CELE_K07A12.1 (Nulp1-pending protein) in Caenorhabditis elegans

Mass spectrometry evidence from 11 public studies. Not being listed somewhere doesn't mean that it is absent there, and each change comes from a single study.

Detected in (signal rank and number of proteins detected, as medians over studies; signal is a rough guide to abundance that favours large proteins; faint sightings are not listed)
  young adult	rank 1700 of 5200 (2 studies, 1600 to 1800)
  whole organism	rank 2000 of 4500 (3 studies, 510 to 2800)
  whole animal	rank 2600 of 5500 (2 studies)
  whole body	rank 2800 of 5100 (3 studies, 2200 to 3600)

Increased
  whole L1 larvae of Caenorhabditis elegans (wild type N2) | UV-B (60 mJ/cm2, 6 h) vs mock treatment | 1.8-fold (n=5)
  whole L1 larvae of Caenorhabditis elegans lin-52(n771) mutants | UV-B (60 mJ/cm2, 6 h) vs mock treatment | 1.6-fold (n=5)
  insoluble protein aggregates from Caenorhabditis elegans | day 6 vs day 0, wild type | 1.7-fold (n=3)